**COX6A1 (Cytochrome c oxidase subunit 6A1, mitochondrial) in Bos taurus**

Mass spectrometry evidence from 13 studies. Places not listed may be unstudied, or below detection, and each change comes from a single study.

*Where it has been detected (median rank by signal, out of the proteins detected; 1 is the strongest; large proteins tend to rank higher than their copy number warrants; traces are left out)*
• granulosa cells | rank 460 of 4100 (1 study)
• anterior pituitary | rank 680 of 3800 (1 study)
• arcuate nucleus | rank 780 of 4300 (1 study)
• sperm | rank 650 of 1700 (3 studies, 160 to 1700)
• testis | rank 1100 of 4400 (1 study)
• liver | rank 480 of 720 (1 study)
• cerebral cortex | rank 710 of 1200 (1 study)

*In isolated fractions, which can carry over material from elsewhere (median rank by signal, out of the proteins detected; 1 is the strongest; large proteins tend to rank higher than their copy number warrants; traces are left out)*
• retinal rod outer segment discs, membranes | rank 79 of 380 (1 study)
• liver, membranes | rank 190 of 1000 (1 study)
• rod outer segments, membranes | rank 820 of 2900 (1 study)

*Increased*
• corpus luteum of German Fleckvieh dairy cows; estrous cycle day 8-12 vs day 5-7: 1.9x (n=8)

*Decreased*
• corpus luteum of German Fleckvieh dairy cows; pregnancy month >7 vs month 1-2: 2.1x (n=8)